Krtdap (Keratinocyte differentiation-associated protein) in Mus musculus

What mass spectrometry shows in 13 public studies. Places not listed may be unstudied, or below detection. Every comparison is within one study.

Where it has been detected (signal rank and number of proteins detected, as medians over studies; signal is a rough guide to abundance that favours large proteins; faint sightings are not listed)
• forepaw	no. 240 of 3500 (1 study)
• back skin	no. 500 of 3600 (1 study)
• blood plasma	no. 280 of 630 (8 studies, middle half 200 to 370)
• stomach	no. 1900 of 8000 (2 studies, 1600 to 2100)

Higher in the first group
• back skin of adult mice | imiquimod with vehicle gel vs vehicle gel only | 2.7x (n=6)

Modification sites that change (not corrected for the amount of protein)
• T44 O-GalNAc glycosylation (Q3V2T4): submandibular gland of six-month-old male mice | Galnt3 knockout vs wild type | 1.7x higher (n=2)